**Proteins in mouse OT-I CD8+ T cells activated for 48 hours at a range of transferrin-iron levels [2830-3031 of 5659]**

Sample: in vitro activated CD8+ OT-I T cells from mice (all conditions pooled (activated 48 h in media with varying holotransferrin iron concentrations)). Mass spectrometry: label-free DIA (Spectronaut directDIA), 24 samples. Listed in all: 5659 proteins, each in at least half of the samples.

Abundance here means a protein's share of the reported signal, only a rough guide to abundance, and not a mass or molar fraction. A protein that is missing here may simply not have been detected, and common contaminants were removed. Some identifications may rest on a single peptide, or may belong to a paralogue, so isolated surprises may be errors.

{"Rank": 2830, "Gene": "Vdr", "Abundance (ppm)": 15}
{"Rank": 2831, "Gene": "Rexo2", "Abundance (ppm)": 15}
{"Rank": 2832, "Gene": "Arl1", "Abundance (ppm)": 15}
{"Rank": 2833, "Gene": "Cbr1", "Abundance (ppm)": 15}
{"Rank": 2834, "Gene": "Supt4h1a/Supt4h1b", "Abundance (ppm)": 15}
{"Rank": 2835, "Gene": "Ncstn", "Abundance (ppm)": 15}
{"Rank": 2836, "Gene": "Parg", "Abundance (ppm)": 15}
{"Rank": 2837, "Gene": "Odr4", "Abundance (ppm)": 15}
{"Rank": 2838, "Gene": "Mrps10", "Abundance (ppm)": 15}
{"Rank": 2839, "Gene": "Rap2c", "Abundance (ppm)": 15}
{"Rank": 2840, "Gene": "Adgre5", "Abundance (ppm)": 15}
{"Rank": 2841, "Gene": "Pik3r4", "Abundance (ppm)": 15}
{"Rank": 2842, "Gene": "Commd3", "Abundance (ppm)": 15}
{"Rank": 2843, "Gene": "Dohh", "Abundance (ppm)": 15}
{"Rank": 2844, "Gene": "Stau1", "Abundance (ppm)": 15}
{"Rank": 2845, "Gene": "Mafk", "Abundance (ppm)": 15}
{"Rank": 2846, "Gene": "Gtf3c3", "Abundance (ppm)": 15}
{"Rank": 2847, "Gene": "Bnip1", "Abundance (ppm)": 15}
{"Rank": 2848, "Gene": "Tbk1", "Abundance (ppm)": 15}
{"Rank": 2849, "Gene": "Ptcd2", "Abundance (ppm)": 15}
{"Rank": 2850, "Gene": "Pogz", "Abundance (ppm)": 15}
{"Rank": 2851, "Gene": "Tcf7", "Abundance (ppm)": 15}
{"Rank": 2852, "Gene": "Pisd", "Abundance (ppm)": 15}
{"Rank": 2853, "Gene": "Kti12", "Abundance (ppm)": 15}
{"Rank": 2854, "Gene": "Timm8a1", "Abundance (ppm)": 15}
{"Rank": 2855, "Gene": "Hars2", "Abundance (ppm)": 15}
{"Rank": 2856, "Gene": "Ndufab1", "Abundance (ppm)": 15}
{"Rank": 2857, "Gene": "Arfip1", "Abundance (ppm)": 15}
{"Rank": 2858, "Gene": "Cetn3", "Abundance (ppm)": 15}
{"Rank": 2859, "Gene": "Tdp2", "Abundance (ppm)": 15}
{"Rank": 2860, "Gene": "Dhx40", "Abundance (ppm)": 15}
{"Rank": 2861, "Gene": "Ephx1", "Abundance (ppm)": 15}
{"Rank": 2862, "Gene": "Il2ra", "Abundance (ppm)": 15}
{"Rank": 2863, "Gene": "Tbcb", "Abundance (ppm)": 15}
{"Rank": 2864, "Gene": "Dhcr7", "Abundance (ppm)": 15}
{"Rank": 2865, "Gene": "Gabpa", "Abundance (ppm)": 15}
{"Rank": 2866, "Gene": "Slc4a7", "Abundance (ppm)": 15}
{"Rank": 2867, "Gene": "Pole4", "Abundance (ppm)": 15}
{"Rank": 2868, "Gene": "Rbm12b2", "Abundance (ppm)": 15}
{"Rank": 2869, "Gene": "Washc2", "Abundance (ppm)": 15}
{"Rank": 2870, "Gene": "Mmtag2", "Abundance (ppm)": 15}
{"Rank": 2871, "Gene": "Ca6", "Abundance (ppm)": 15}
{"Rank": 2872, "Gene": "Abcc1", "Abundance (ppm)": 15}
{"Rank": 2873, "Gene": "Bst2", "Abundance (ppm)": 15}
{"Rank": 2874, "Gene": "Il2rg", "Abundance (ppm)": 15}
{"Rank": 2875, "Gene": "Mrpl55", "Abundance (ppm)": 15}
{"Rank": 2876, "Gene": "Trappc5", "Abundance (ppm)": 15}
{"Rank": 2877, "Gene": "Ppip5k2", "Abundance (ppm)": 15}
{"Rank": 2878, "Gene": "Mapkapk3", "Abundance (ppm)": 15}
{"Rank": 2879, "Gene": "H2ax", "Abundance (ppm)": 15}
{"Rank": 2880, "Gene": "Scarb2", "Abundance (ppm)": 15}
{"Rank": 2881, "Gene": "Alcam", "Abundance (ppm)": 15}
{"Rank": 2882, "Gene": "Cog7", "Abundance (ppm)": 15}
{"Rank": 2883, "Gene": "Capg", "Abundance (ppm)": 15}
{"Rank": 2884, "Gene": "Nrf1", "Abundance (ppm)": 15}
{"Rank": 2885, "Gene": "Dhx35", "Abundance (ppm)": 15}
{"Rank": 2886, "Gene": "Eif2d", "Abundance (ppm)": 15}
{"Rank": 2887, "Gene": "Lrrc14", "Abundance (ppm)": 15}
{"Rank": 2888, "Gene": "Morc2a", "Abundance (ppm)": 15}
{"Rank": 2889, "Gene": "Diaph3", "Abundance (ppm)": 15}
{"Rank": 2890, "Gene": "Arfgef1", "Abundance (ppm)": 15}
{"Rank": 2891, "Gene": "Osbpl5", "Abundance (ppm)": 15}
{"Rank": 2892, "Gene": "Stap1", "Abundance (ppm)": 15}
{"Rank": 2893, "Gene": "Fcf1", "Abundance (ppm)": 15}
{"Rank": 2894, "Gene": "Derl1", "Abundance (ppm)": 14}
{"Rank": 2895, "Gene": "Itpr3", "Abundance (ppm)": 14}
{"Rank": 2896, "Gene": "Plek", "Abundance (ppm)": 14}
{"Rank": 2897, "Gene": "Nudcd1", "Abundance (ppm)": 14}
{"Rank": 2898, "Gene": "Clcc1", "Abundance (ppm)": 14}
{"Rank": 2899, "Gene": "Thoc3", "Abundance (ppm)": 14}
{"Rank": 2900, "Gene": "Vrk2", "Abundance (ppm)": 14}
{"Rank": 2901, "Gene": "Mrps24", "Abundance (ppm)": 14}
{"Rank": 2902, "Gene": "Glod4", "Abundance (ppm)": 14}
{"Rank": 2903, "Gene": "Smad2", "Abundance (ppm)": 14}
{"Rank": 2904, "Gene": "Vps33b", "Abundance (ppm)": 14}
{"Rank": 2905, "Gene": "Isca2", "Abundance (ppm)": 14}
{"Rank": 2906, "Gene": "Taf6", "Abundance (ppm)": 14}
{"Rank": 2907, "Gene": "Mlkl", "Abundance (ppm)": 14}
{"Rank": 2908, "Gene": "Bccip", "Abundance (ppm)": 14}
{"Rank": 2909, "Gene": "Txnl4a", "Abundance (ppm)": 14}
{"Rank": 2910, "Gene": "Psmg2", "Abundance (ppm)": 14}
{"Rank": 2911, "Gene": "Rnf2", "Abundance (ppm)": 14}
{"Rank": 2912, "Gene": "Mtx2", "Abundance (ppm)": 14}
{"Rank": 2913, "Gene": "Taco1", "Abundance (ppm)": 14}
{"Rank": 2914, "Gene": "Prc1", "Abundance (ppm)": 14}
{"Rank": 2915, "Gene": "Wiz", "Abundance (ppm)": 14}
{"Rank": 2916, "Gene": "Tlk1", "Abundance (ppm)": 14}
{"Rank": 2917, "Gene": "Ndufv3", "Abundance (ppm)": 14}
{"Rank": 2918, "Gene": "Oasl1", "Abundance (ppm)": 14}
{"Rank": 2919, "Gene": "Usp18", "Abundance (ppm)": 14}
{"Rank": 2920, "Gene": "Dlg1", "Abundance (ppm)": 14}
{"Rank": 2921, "Gene": "Atp6v1g1", "Abundance (ppm)": 14}
{"Rank": 2922, "Gene": "Ngly1", "Abundance (ppm)": 14}
{"Rank": 2923, "Gene": "Fis1", "Abundance (ppm)": 14}
{"Rank": 2924, "Gene": "Cog2", "Abundance (ppm)": 14}
{"Rank": 2925, "Gene": "Q8R3Y5", "Abundance (ppm)": 14}
{"Rank": 2926, "Gene": "Cdc20", "Abundance (ppm)": 14}
{"Rank": 2927, "Gene": "Cnot8", "Abundance (ppm)": 14}
{"Rank": 2928, "Gene": "Fhod1", "Abundance (ppm)": 14}
{"Rank": 2929, "Gene": "Ncaph2", "Abundance (ppm)": 14}
{"Rank": 2930, "Gene": "Akap1", "Abundance (ppm)": 14}
{"Rank": 2931, "Gene": "Strip1", "Abundance (ppm)": 14}
{"Rank": 2932, "Gene": "Mavs", "Abundance (ppm)": 14}
{"Rank": 2933, "Gene": "Sirt7", "Abundance (ppm)": 14}
{"Rank": 2934, "Gene": "Strn3", "Abundance (ppm)": 14}
{"Rank": 2935, "Gene": "Rassf2", "Abundance (ppm)": 14}
{"Rank": 2936, "Gene": "Pkn2", "Abundance (ppm)": 14}
{"Rank": 2937, "Gene": "Crebbp", "Abundance (ppm)": 14}
{"Rank": 2938, "Gene": "Capns1", "Abundance (ppm)": 14}
{"Rank": 2939, "Gene": "Tmem109", "Abundance (ppm)": 14}
{"Rank": 2940, "Gene": "Ctsb", "Abundance (ppm)": 14}
{"Rank": 2941, "Gene": "Rab9a", "Abundance (ppm)": 14}
{"Rank": 2942, "Gene": "Emc3", "Abundance (ppm)": 14}
{"Rank": 2943, "Gene": "Rnaseh2c", "Abundance (ppm)": 14}
{"Rank": 2944, "Gene": "Smg7", "Abundance (ppm)": 14}
{"Rank": 2945, "Gene": "Jmjd6", "Abundance (ppm)": 14}
{"Rank": 2946, "Gene": "Mff", "Abundance (ppm)": 14}
{"Rank": 2947, "Gene": "Naa20", "Abundance (ppm)": 14}
{"Rank": 2948, "Gene": "Aldh16a1", "Abundance (ppm)": 14}
{"Rank": 2949, "Gene": "Heatr5b", "Abundance (ppm)": 14}
{"Rank": 2950, "Gene": "Smap", "Abundance (ppm)": 14}
{"Rank": 2951, "Gene": "Chtf18", "Abundance (ppm)": 14}
{"Rank": 2952, "Gene": "Ctps2", "Abundance (ppm)": 14}
{"Rank": 2953, "Gene": "Washc4", "Abundance (ppm)": 14}
{"Rank": 2954, "Gene": "Mmut", "Abundance (ppm)": 14}
{"Rank": 2955, "Gene": "Vps16", "Abundance (ppm)": 14}
{"Rank": 2956, "Gene": "Ints8", "Abundance (ppm)": 14}
{"Rank": 2957, "Gene": "Tomm40", "Abundance (ppm)": 14}
{"Rank": 2958, "Gene": "Hmgcl", "Abundance (ppm)": 14}
{"Rank": 2959, "Gene": "Dhodh", "Abundance (ppm)": 14}
{"Rank": 2960, "Gene": "Mat2b", "Abundance (ppm)": 14}
{"Rank": 2961, "Gene": "Bcl7b", "Abundance (ppm)": 14}
{"Rank": 2962, "Gene": "Stim2", "Abundance (ppm)": 14}
{"Rank": 2963, "Gene": "Tlk2", "Abundance (ppm)": 14}
{"Rank": 2964, "Gene": "Ndufb9", "Abundance (ppm)": 14}
{"Rank": 2965, "Gene": "Hip1r", "Abundance (ppm)": 14}
{"Rank": 2966, "Gene": "Ehmt1", "Abundance (ppm)": 14}
{"Rank": 2967, "Gene": "Tfdp1", "Abundance (ppm)": 14}
{"Rank": 2968, "Gene": "Prkrip1", "Abundance (ppm)": 14}
{"Rank": 2969, "Gene": "Arhgap25", "Abundance (ppm)": 14}
{"Rank": 2970, "Gene": "Dok1", "Abundance (ppm)": 13}
{"Rank": 2971, "Gene": "Zcchc9", "Abundance (ppm)": 13}
{"Rank": 2972, "Gene": "Sema4d", "Abundance (ppm)": 13}
{"Rank": 2973, "Gene": "Cog5", "Abundance (ppm)": 13}
{"Rank": 2974, "Gene": "Nek7", "Abundance (ppm)": 13}
{"Rank": 2975, "Gene": "Sdhaf2", "Abundance (ppm)": 13}
{"Rank": 2976, "Gene": "Stx6", "Abundance (ppm)": 13}
{"Rank": 2977, "Gene": "Nrm", "Abundance (ppm)": 13}
{"Rank": 2978, "Gene": "Camk4", "Abundance (ppm)": 13}
{"Rank": 2979, "Gene": "Setdb1", "Abundance (ppm)": 13}
{"Rank": 2980, "Gene": "Sdhd", "Abundance (ppm)": 13}
{"Rank": 2981, "Gene": "H2bc3", "Abundance (ppm)": 13}
{"Rank": 2982, "Gene": "Cyb5r1", "Abundance (ppm)": 13}
{"Rank": 2983, "Gene": "Atxn2", "Abundance (ppm)": 13}
{"Rank": 2984, "Gene": "Tmlhe", "Abundance (ppm)": 13}
{"Rank": 2985, "Gene": "Aldh2", "Abundance (ppm)": 13}
{"Rank": 2986, "Gene": "Irf8", "Abundance (ppm)": 13}
{"Rank": 2987, "Gene": "Asf1b", "Abundance (ppm)": 13}
{"Rank": 2988, "Gene": "Fundc2", "Abundance (ppm)": 13}
{"Rank": 2989, "Gene": "Usp25", "Abundance (ppm)": 13}
{"Rank": 2990, "Gene": "Helb", "Abundance (ppm)": 13}
{"Rank": 2991, "Gene": "Pdcd2", "Abundance (ppm)": 13}
{"Rank": 2992, "Gene": "Aebp2", "Abundance (ppm)": 13}
{"Rank": 2993, "Gene": "Rabif", "Abundance (ppm)": 13}
{"Rank": 2994, "Gene": "Washc1", "Abundance (ppm)": 13}
{"Rank": 2995, "Gene": "Ctse", "Abundance (ppm)": 13}
{"Rank": 2996, "Gene": "Lgals3bp", "Abundance (ppm)": 13}
{"Rank": 2997, "Gene": "Actr10", "Abundance (ppm)": 13}
{"Rank": 2998, "Gene": "Exoc1", "Abundance (ppm)": 13}
{"Rank": 2999, "Gene": "Tiprl", "Abundance (ppm)": 13}
{"Rank": 3000, "Gene": "Kdm3b", "Abundance (ppm)": 13}
{"Rank": 3001, "Gene": "Ep300", "Abundance (ppm)": 13}
{"Rank": 3002, "Gene": "Arpc1a", "Abundance (ppm)": 13}
{"Rank": 3003, "Gene": "Cstf2t", "Abundance (ppm)": 13}
{"Rank": 3004, "Gene": "Eral1", "Abundance (ppm)": 13}
{"Rank": 3005, "Gene": "Med8", "Abundance (ppm)": 13}
{"Rank": 3006, "Gene": "Polr2g", "Abundance (ppm)": 13}
{"Rank": 3007, "Gene": "Prps2", "Abundance (ppm)": 13}
{"Rank": 3008, "Gene": "Fam111a", "Abundance (ppm)": 13}
{"Rank": 3009, "Gene": "Tbc1d17", "Abundance (ppm)": 13}
{"Rank": 3010, "Gene": "Cenpc", "Abundance (ppm)": 13}
{"Rank": 3011, "Gene": "Gle1", "Abundance (ppm)": 13}
{"Rank": 3012, "Gene": "Pdzd8", "Abundance (ppm)": 13}
{"Rank": 3013, "Gene": "Dst", "Abundance (ppm)": 13}
{"Rank": 3014, "Gene": "Cwc25", "Abundance (ppm)": 13}
{"Rank": 3015, "Gene": "Tgfb1", "Abundance (ppm)": 13}
{"Rank": 3016, "Gene": "Pdpk1", "Abundance (ppm)": 13}
{"Rank": 3017, "Gene": "Dguok", "Abundance (ppm)": 13}
{"Rank": 3018, "Gene": "Serpina3c", "Abundance (ppm)": 13}
{"Rank": 3019, "Gene": "Vps18", "Abundance (ppm)": 13}
{"Rank": 3020, "Gene": "Med1", "Abundance (ppm)": 13}
{"Rank": 3021, "Gene": "Dpm3", "Abundance (ppm)": 13}
{"Rank": 3022, "Gene": "Magt1", "Abundance (ppm)": 13}
{"Rank": 3023, "Gene": "Gins2", "Abundance (ppm)": 13}
{"Rank": 3024, "Gene": "Bacc1", "Abundance (ppm)": 13}
{"Rank": 3025, "Gene": "Spc24", "Abundance (ppm)": 13}
{"Rank": 3026, "Gene": "Ndufb1", "Abundance (ppm)": 13}
{"Rank": 3027, "Gene": "Pik3r1", "Abundance (ppm)": 13}
{"Rank": 3028, "Gene": "Med27", "Abundance (ppm)": 13}
{"Rank": 3029, "Gene": "Exoc5", "Abundance (ppm)": 13}
{"Rank": 3030, "Gene": "Crkl", "Abundance (ppm)": 13}
{"Rank": 3031, "Gene": "Gcat", "Abundance (ppm)": 13}